Title: Deoxyribose-phosphate aldolase (deoC) in Escherichia coli

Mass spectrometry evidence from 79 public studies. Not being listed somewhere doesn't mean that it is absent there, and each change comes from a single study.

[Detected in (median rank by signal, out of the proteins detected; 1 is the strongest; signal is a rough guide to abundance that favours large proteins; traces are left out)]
• cultured cells (Escherichia coli with Escherichia virus T7): #130 of 2700 (1 study)
• adhered cells: #130 of 1000 (1 study)
• cultured cells (Escherichia coli with Eggerthella lenta): #160 of 1300 (1 study)
• biofilm: #220 of 2100 (2 studies, 190 to 250)
• cultured cells (Escherichia coli with Escherichia phage hildybeyeler): #240 of 2400 (1 study)
• cultured cells: #310 of 1600 (68 studies, middle half 210 to 480)
• bdelloplasts (Escherichia coli with Bdellovibrio bacteriovorus): #240 of 670 (1 study)
• cultured cells (Escherichia coli with Piromyces finnis): #630 of 1600 (1 study)
• SNU-C5 cells (Homo sapiens with Escherichia coli): #5800 of 9100 (1 study)

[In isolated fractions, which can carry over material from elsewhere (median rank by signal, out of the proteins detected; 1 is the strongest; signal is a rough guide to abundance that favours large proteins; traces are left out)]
• cultured cells, cell surface: #60 of 700 (1 study)
• cultured cells, soluble fraction: #330 of 2100 (1 study)
• cultured cells, 20S particles: #330 of 1100 (1 study)
• cultured cells, insoluble fraction: #560 of 2100 (1 study)

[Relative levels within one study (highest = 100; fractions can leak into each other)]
• fractions of cultured cells: membrane vesicles, gradient fraction 10 100, membrane vesicles, gradient fraction 11 97, membrane vesicles 92, membrane vesicles, gradient fraction 8 84, down to membrane vesicles, gradient fraction 3 31

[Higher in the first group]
• norvaline added vs no addition, editing-deficient IleRS [Escherichia coli K-12 cells]: 1.5-fold (n=4)
• fur deletion vs wild type, anaerobic growth [uropathogenic Escherichia coli CFT073 cells grown in MOPS glucose minimal medium]: 1.5-fold (n=3)
• early stationary phase vs exponential phase [Escherichia coli K-12 DH5α cells grown in M9LB medium]: 1.6-fold (n=3)
• early stationary phase vs exponential phase [OOPS interphase (protein-RNA adducts) from UV-cross-linked Escherichia coli K-12 DH5α cells grown in M9LB medium]: 1.8-fold (n=3)
• sdsR deletion vs wild type [Escherichia coli K-12 MG1655 cells grown in Gutnick minimal medium and nitrogen-starved for 24 h]: 1.3-fold (n=3)
• lon E240K suppressor vs rnpA49 parent, both at 30 C [Escherichia coli K-12 MG1655 cultures]: 1.6-fold (n=2)
• 5x rnpA49 amplification vs rnpA49 parent, both at 30 C [Escherichia coli K-12 MG1655 cultures]: 1.3-fold (n=2)
• tolC ybjP double deletion vs wild type, stationary phase [Escherichia coli BW25113 cells grown in Mueller Hinton broth, stationary phase]: 1.9-fold (n=3)
• Resc4 expression vs natural metC expression [soluble fraction of E. coli delta metC cells grown in minimal medium to stationary phase]: 1.6-fold (n=3)
• EPEC-0 infection (2 h) vs uninfected [human SNU-C5 colorectal cancer cells]: 5.1-fold (n=2)
• EPEC-1 TirAA infection (2 h) vs uninfected [human SNU-C5 colorectal cancer cells]: 30-fold (n=2)

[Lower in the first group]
• periplasmic hGH production (DsbA signal peptide) vs empty vector [Escherichia coli W3110 Δrha cells carrying a rhamnose-inducible expression vector, grown in LB]: quantified only in empty vector (n=3)
• periplasmic hGH production (OmpA signal peptide) vs empty vector [Escherichia coli W3110 Δrha cells carrying a rhamnose-inducible expression vector, grown in LB]: 4.9-fold (n=3)
• periplasmic hGH production (PhoA signal peptide) vs empty vector [Escherichia coli W3110 Δrha cells carrying a rhamnose-inducible expression vector, grown in LB]: 3.8-fold (n=3)
• 90 min outgrowth vs stationary phase (0 min) [Escherichia coli K-12 cells growing in LB]: 2.3-fold (n=2)
• miaA deletion vs wild type [extraintestinal pathogenic Escherichia coli strain UTI89 grown in LB to mid-log phase]: 1.8-fold (n=3)
• hfq deletion vs wild type [Escherichia coli K-12 MG1655 cells grown in Gutnick minimal medium and nitrogen-starved for 24 h]: 3.9-fold (n=3)
• tusA deletion vs wild type [Escherichia coli BW25113 cells grown anaerobically in LB with nitrate]: 2-fold (n=3)
• mnmA deletion vs wild type [Escherichia coli BW25113 cells grown anaerobically in LB with nitrate]: 2.1-fold (n=3)
• K4M* strain vs K4e parental strain, during mevalonate production [engineered formatotrophic Escherichia coli K4 strains carrying the mevalonate pathway plasmid]: 2.1-fold (n=4)
• evolved K4Me1 vs K4e parental strain, during mevalonate production [engineered formatotrophic Escherichia coli K4 strains carrying the mevalonate pathway plasmid]: 2.3-fold (n=4)
• evolved K4Me2 vs K4e parental strain, during mevalonate production [engineered formatotrophic Escherichia coli K4 strains carrying the mevalonate pathway plasmid]: 5.9-fold (n=4)
• evolved K4Me1 vs K4e parental strain [engineered formatotrophic Escherichia coli K4 strains]: 1.6-fold (n=3)
• evolved K4Me2 vs K4e parental strain [engineered formatotrophic Escherichia coli K4 strains]: 1.8-fold (n=3)

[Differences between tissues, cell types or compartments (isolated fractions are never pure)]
• outer membrane vesicles vs parent whole bacteria [Escherichia coli cultured cells]: 8.7-fold lower (n=3)